Mus musculus Zfyve21, Zinc finger FYVE domain-containing protein 21 [Q8VCM3]

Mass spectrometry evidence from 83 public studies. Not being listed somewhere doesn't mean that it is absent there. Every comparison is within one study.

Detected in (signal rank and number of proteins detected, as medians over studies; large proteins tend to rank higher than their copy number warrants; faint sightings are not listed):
- mini-oocytes  no. 2300 of 6000 (1 study)
- glomerulus  no. 2700 of 7400 (2 studies, 1600 to 3800)
- late 1-cell embryo  no. 2300 of 5200 (2 studies)
- full-grown oocytes  no. 2000 of 3800 (2 studies)
- MH22a cells  no. 2600 of 6300 (1 study)
- MII oocytes  no. 2500 of 5200 (2 studies, 2000 to 2900)
- kidney  no. 3300 of 7400 (5 studies, 2400 to 4300)
- spinal cord stem cell cultures  no. 3400 of 7700 (1 study)
- late 2-cell embryo  no. 3000 of 5200 (2 studies, 2500 to 3500)
- lung  no. 3600 of 7000 (9 studies, middle half 3000 to 4900)
- liver sinusoidal endothelial cells  no. 3500 of 6500 (1 study)
- NIH-3T3 cells  no. 2900 of 4300 (1 study)
- kidney glomerulus  no. 4300 of 8800 (1 study)
- brown adipose tissue  no. 3500 of 5700 (2 studies, 3400 to 3500)
- cancer-associated fibroblasts  no. 3500 of 5500 (1 study)
- astrocytes  no. 4000 of 6800 (2 studies, 3300 to 4700)
- liver  no. 3900 of 6400 (22 studies, middle half 3500 to 4400)
- hippocampus  no. 4200 of 7300 (3 studies, 3400 to 4700)
- fibroblasts  no. 4400 of 7900 (1 study)
- thoracic aorta  no. 4500 of 7900 (1 study)
- lung fibroblasts  no. 4300 of 7100 (1 study)
- ML-1 cells  no. 4300 of 7100 (1 study)
- pancreatic islets  no. 4800 of 8500 (2 studies, 4600 to 4900)
- bone marrow-derived macrophages  no. 4400 of 7100 (4 studies, 3800 to 5300)
- subcutaneous adipose tissue  no. 4900 of 8700 (1 study)
- gonadal white adipocytes  no. 4700 of 7600 (1 study)
- visceral adipose tissue  no. 5000 of 8700 (1 study)
- microglia  no. 4600 of 7200 (4 studies, 4000 to 5000)
- B16-F10 cells  no. 4700 of 7400 (1 study)
- CD8+ T cells  no. 4900 of 7700 (1 study)
- embryonic fibroblasts  no. 5200 of 8200 (3 studies, 4700 to 6200)
- sciatic nerve  no. 4900 of 7200 (2 studies, 4800 to 5000)
- MIN6 cells  no. 5300 of 8300 (1 study)
- IMG microglial cells  no. 5100 of 7300 (1 study)
- testis  no. 5500 of 8400 (3 studies, 4500 to 5800)
- glomeruli  no. 6000 of 9700 (1 study)
- thalamus  no. 5700 of 8800 (1 study)

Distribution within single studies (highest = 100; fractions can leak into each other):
- late 1-cell embryo 100, MII oocytes 71, late 2-cell embryo 50, blastocyst 49, down to morula 18

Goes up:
- activated vs naive, in primary B cells from mouse lymph nodes: quantified only in Activated control (n=3)
- postnatal day 5 vs day 2, in oocytes isolated from mouse ovaries: 2.2x (n=6)

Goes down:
- Compound 27 Elovl1 inhibitor (7 days) vs vehicle, in membrane fraction of bone marrow cells from INR leukemic mice co-cultured with bone marrow endothelial cells: 1.7x (n=3)
- cycloheximide (9 h) vs untreated (9 h), in cultured early preimplantation embryos of mice: 3.2x (n=2)
- late 2-cell embryo vs late 1-cell embryo, in mouse oocytes and preimplantation embryos: 2x (n=3)
- IFN-γ activation vs resting, in phagosomes isolated from RAW264.7 mouse macrophages: 13x (n=3)
- early pachytene vs zygotene spermatocytes, in sorted male germ cells from mouse testis: 2.7x (n=3)